MCM4 (DNA replication licensing factor MCM4), Saccharomyces cerevisiae [P30665]

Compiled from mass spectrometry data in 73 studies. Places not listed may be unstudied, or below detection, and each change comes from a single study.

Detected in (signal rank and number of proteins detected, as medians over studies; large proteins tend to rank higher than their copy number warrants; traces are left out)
cultured cells; no. 1400 of 3400 (62 studies, middle half 1000 to 1600)
meiotic cells; no. 1300 of 2600 (1 study)

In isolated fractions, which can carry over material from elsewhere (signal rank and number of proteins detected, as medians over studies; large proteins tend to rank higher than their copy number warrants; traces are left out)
cultured cells, chromatin; no. 220 of 4300 (2 studies, 110 to 330)
cultured cells, ribosomes; no. 280 of 1900 (1 study)
cultured cells, nucleus; no. 400 of 3400 (1 study)
cultured cells, crude membranes; no. 620 of 3500 (1 study)
cultured cells, carbonate-washed membranes; no. 580 of 2900 (1 study)
cultured cells, ER membranes, Elo3 immunoisolation; no. 540 of 2100 (1 study)
cultured cells, ER membranes, Rtn1 immunoisolation; no. 610 of 2300 (1 study)
cultured cells, insoluble fraction; no. 900 of 3300 (1 study)

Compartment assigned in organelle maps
nucleus; yeast cells

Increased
42 °C for 30 min vs 25 °C, Hsf1-depleted Msn2/4-deleted cells — Saccharomyces cerevisiae anchor-away strain cells — 1.8× (n=3)

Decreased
Zeocin vs untreated, in wild-type cells — chromatin fraction of alpha-factor G1-arrested Saccharomyces cerevisiae cells — 1.8× (n=3)
desiccated and rehydrated soluble fraction vs total lysate — clarified lysate of Saccharomyces cerevisiae BY4742 cells from log-phase culture — 2× (n=3)

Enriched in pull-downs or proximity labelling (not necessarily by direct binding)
GFP-Psf2 pull-down vs untagged control, S phase — anti-GFP pull-downs from Saccharomyces cerevisiae cells — 5500× (n=3)
GFP-Psf2 pull-down vs untagged control, hydroxyurea-arrested S phase — anti-GFP pull-downs from Saccharomyces cerevisiae cells — 3900× (n=3)
wild-type uS5-FTP pull-down vs FTP alone — FTP affinity purifications from Saccharomyces cerevisiae cells — quantified only in uS5 wild type (n=4)
Mcm4-GFP pull-down vs untagged control, both untreated — GFP-trap pull-downs from Saccharomyces cerevisiae W303 cells — 200× (n=4)
Mcm4-GFP pull-down vs untagged control, both with MMS — GFP-trap pull-downs from Saccharomyces cerevisiae W303 cells — 220× (n=3)
V5-Pdr3 pull-down vs untagged control, both under import stress — anti-V5 pull-downs of V5-Pdr3 from W303 yeast cells vs anti-V5 pull-downs from W303 yeast cells (no V5 tag control) — 3× (n=2)

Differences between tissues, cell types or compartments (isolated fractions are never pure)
Elo3-isolated ER membranes vs whole cell lysate — Saccharomyces cerevisiae cells expressing Elo3 bait grown in SCD complete medium — 1.4× higher (n=3)

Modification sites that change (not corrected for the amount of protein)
S119 phosphorylation (P30665): nitrogen starvation vs exponential growth, wild type — Saccharomyces cerevisiae wild-type cells grown in synthetic dextrose complete medium — 3.3× lower (n=6)
S122 phosphorylation (P30665): nitrogen starvation vs exponential growth, wild type — Saccharomyces cerevisiae wild-type cells grown in synthetic dextrose complete medium — 1.8× higher (n=6)
S171 phosphorylation (P30665): nitrogen starvation vs exponential growth, wild type — Saccharomyces cerevisiae wild-type cells grown in synthetic dextrose complete medium — 2.7× lower (n=6)
S52 phosphorylation (P30665): rim15 deletion vs wild type, both treated with rapamycin for 1 h — Saccharomyces cerevisiae cells grown in synthetic dextrose complete medium — 4.4× lower (n=3)
S52 phosphorylation (P30665): starvation vs exponential growth — Saccharomyces cerevisiae BY4741 cells — 2.2× higher (n=2)
S56 phosphorylation (P30665): rim15 deletion vs wild type, both treated with rapamycin for 1 h — Saccharomyces cerevisiae cells grown in synthetic dextrose complete medium — 3.4× lower (n=3)
S56 phosphorylation (P30665): nitrogen starvation vs exponential growth, wild type — Saccharomyces cerevisiae wild-type cells grown in synthetic dextrose complete medium — 1.9× lower (n=6)
S68 phosphorylation (P30665): heat shock vs exponential growth, both untreated — Saccharomyces cerevisiae cells grown in SD medium — quantified only in heat shock untreated (n=3)
S69 phosphorylation (P30665): heat shock vs exponential growth, both untreated — Saccharomyces cerevisiae cells grown in SD medium — quantified only in exponential untreated (n=3)
S69 phosphorylation (P30665): nitrogen starvation vs exponential growth, wild type — Saccharomyces cerevisiae wild-type cells grown in synthetic dextrose complete medium — 1.6× higher (n=6)
S75 phosphorylation (P30665): nitrogen starvation vs exponential growth, wild type — Saccharomyces cerevisiae wild-type cells grown in synthetic dextrose complete medium — 2.3× lower (n=6)
S76 phosphorylation (P30665): nitrogen starvation vs exponential growth, wild type — Saccharomyces cerevisiae wild-type cells grown in synthetic dextrose complete medium — 2.4× higher (n=6)
S77 phosphorylation (P30665): nitrogen starvation vs exponential growth, wild type — Saccharomyces cerevisiae wild-type cells grown in synthetic dextrose complete medium — 2.8× higher (n=6)
S82 phosphorylation (P30665): rim15 deletion vs wild type, both treated with rapamycin for 1 h — Saccharomyces cerevisiae cells grown in synthetic dextrose complete medium — 2.3× lower (n=3)
S82 phosphorylation (P30665): nitrogen starvation vs exponential growth, wild type — Saccharomyces cerevisiae wild-type cells grown in synthetic dextrose complete medium — 1.6× lower (n=6)
S87 phosphorylation (P30665): nitrogen starvation vs exponential growth, wild type — Saccharomyces cerevisiae wild-type cells grown in synthetic dextrose complete medium — 2.6× lower (n=6)
S96 phosphorylation (P30665): nitrogen starvation vs exponential growth, wild type — Saccharomyces cerevisiae wild-type cells grown in synthetic dextrose complete medium — 1.7× lower (n=6)
S99 phosphorylation (P30665): nitrogen starvation vs exponential growth, wild type — Saccharomyces cerevisiae wild-type cells grown in synthetic dextrose complete medium — 2.5× lower (n=6)